## Mus musculus P01864 (Ig gamma-2A chain C region secreted form)

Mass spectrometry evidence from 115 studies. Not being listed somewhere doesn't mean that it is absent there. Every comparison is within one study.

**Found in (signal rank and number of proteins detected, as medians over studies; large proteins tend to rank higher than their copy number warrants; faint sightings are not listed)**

- ascites: rank 30 of 1500 (2 studies, 29 to 31)
- subcutaneous adipose tissue: rank 80 of 6200 (2 studies, 74 to 85)
- visceral adipose tissue: rank 110 of 6300 (2 studies, 63 to 150)
- bronchoalveolar lavage fluid: rank 71 of 1900 (2 studies, 51 to 91)
- spinal cord macrophages: rank 170 of 8400 (1 study)
- blood plasma: rank 41 of 440 (10 studies, middle half 30 to 79)
- blood plasma (Mus musculus with Candida albicans): rank 50 of 450 (1 study)
- blood serum: rank 70 of 430 (4 studies, 64 to 250)
- cerebrospinal fluid: rank 100 of 680 (3 studies, 41 to 380)
- small intestine: rank 430 of 6900 (1 study)
- tendon: rank 350 of 3000 (2 studies, 280 to 430)
- subcutaneous white adipose tissue: rank 600 of 6900 (2 studies, 600 to 610)
- gastrocnemius muscle: rank 410 of 2700 (3 studies, 300 to 1500)
- urine: rank 200 of 600 (4 studies, 140 to 310)
- ovary: rank 630 of 5900 (1 study)
- oral lavage: rank 130 of 200 (1 study)
- microglia: rank 780 of 6700 (4 studies, 300 to 2700)
- lung: rank 750 of 5700 (7 studies, 380 to 3300)
- epididymal white adipose tissue: rank 750 of 4600 (4 studies, 140 to 1300)
- tibialis anterior muscle: rank 480 of 1900 (1 study)
- marginal zone B cells: rank 820 of 4900 (1 study)
- splenic marginal zone B cells: rank 820 of 4900 (1 study)
- bone marrow neutrophils: rank 800 of 4100 (2 studies, 600 to 990)
- saliva: rank 700 of 2700 (1 study)
- brown adipose tissue: rank 1100 of 6000 (5 studies, 260 to 2100)
- sublingual gland: rank 990 of 3900 (1 study)
- muscle-tendon junction: rank 1000 of 3400 (1 study)
- submandibular gland: rank 1200 of 3900 (1 study)
- liver: rank 1400 of 5000 (24 studies, middle half 870 to 2000)
- prostate: rank 1100 of 3100 (2 studies, 530 to 1700)
- left ventricle: rank 1600 of 5000 (2 studies, 430 to 2700)
- neural retina: rank 1600 of 5300 (1 study)
- lung tumor: rank 1800 of 5500 (1 study)
- heart left ventricle: rank 1500 of 3500 (2 studies, 1500 to 1600)
- cardiac outflow tract: rank 2100 of 6200 (1 study)
- cecum: rank 1800 of 4200 (1 study)
- kidney: rank 2000 of 4800 (10 studies, middle half 1300 to 2600)
- sciatic nerve: rank 1900 of 3900 (2 studies, 910 to 2900)
- late 2-cell embryo: rank 2400 of 5200 (2 studies, 1500 to 3300)
- spinal cord: rank 2000 of 3300 (3 studies, 230 to 2100)
- late 1-cell embryo: rank 2800 of 5200 (2 studies, 2300 to 3300)
- gastric epithelial cells: rank 2600 of 4400 (1 study)
- cerebral cortex: rank 3600 of 6700 (2 studies, 3200 to 4000)
- embryo head: rank 3800 of 7400 (1 study)
- testis: rank 3200 of 5200 (1 study)
- activated B cells: rank 4600 of 7800 (2 studies, 4400 to 4900)

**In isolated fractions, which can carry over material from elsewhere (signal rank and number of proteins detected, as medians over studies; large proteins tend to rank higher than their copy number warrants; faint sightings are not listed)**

- Matrigel, extracellular matrix: rank 62 of 460 (1 study)
- blood serum, glycoprotein enrichment: rank 71 of 600 (1 study)
- splenic dendritic cells, plasma membrane: rank 140 of 1400 (1 study)
- heart, mitochondria: rank 410 of 2000 (1 study)
- liver, membranes: rank 870 of 3500 (1 study)

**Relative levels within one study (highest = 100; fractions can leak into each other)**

- late 2-cell embryo 100, late 1-cell embryo 57, 8-cell embryo 29, 4-cell embryo 22, down to MII oocytes 17
- tendon 100, skeletal muscle 24, muscle-tendon junction 22

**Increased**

- 18 months vs 3 months of age, A30P transgenic [cerebrospinal fluid of mice]: 3.3x (n=6)
- high-fat diet-induced obesity vs chow-fed control [inguinal white adipose tissue of adult male C57BL/6J mice]: 2.8x (n=5)
- with gut microbiota vs germ-free, both fed high linoleic safflower oil diet [liver of mice]: 3.9x (n=5)
- bleomycin (21 days) vs PBS, in wild type [lung of adult C57BL/6J mice]: 3.3x (n=3)
- corneal abrasion (18 h) vs basal, in Pax6+/+ mice [tears of adult female mice]: quantified only in Female WT abraded (n=5)

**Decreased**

- anti-CD40 + IL-4 (40 h) vs naive [B cells purified from lymph nodes of adult C57BL/6 mice]: 1.7x (n=3)
- anti-IgM + anti-CD40 (40 h) vs naive [B cells purified from lymph nodes of adult C57BL/6 mice]: 2.1x (n=3)
- anti-IgM + anti-CD40 + IL-4 (40 h) vs naive [B cells purified from lymph nodes of adult C57BL/6 mice]: 6x (n=3)
- anti-IgM + IL-4 (40 h) vs naive [B cells purified from lymph nodes of adult C57BL/6 mice]: 5.5x (n=3)
- sepsis-associated acute kidney injury vs sepsis without kidney injury, both 24 h after LPS [kidney of adult male C57BL/6 mice]: 54x (n=6)
- Adh5 knockout vs wild type, both bleomycin-treated [lung of adult C57BL/6J mice]: 1.9x (n=3)
- APP NL-G-F knock-in vs wild type, 12 months old [CD11b-positive microglia isolated from cerebrum of mice]: 1.7x (n=3)

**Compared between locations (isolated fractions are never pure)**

- pDC vs cDC1 [Mus musculus]: 2.1x lower (n=4)
- pDC vs cDC2 [Mus musculus]: 2.1x lower (n=4)
- tendon vs central muscle [soleus muscle of mice, dissected into parts]: 4x higher (n=4)
- tendon vs muscle-tendon junction [soleus muscle of mice, dissected into parts]: 4.4x higher (n=4)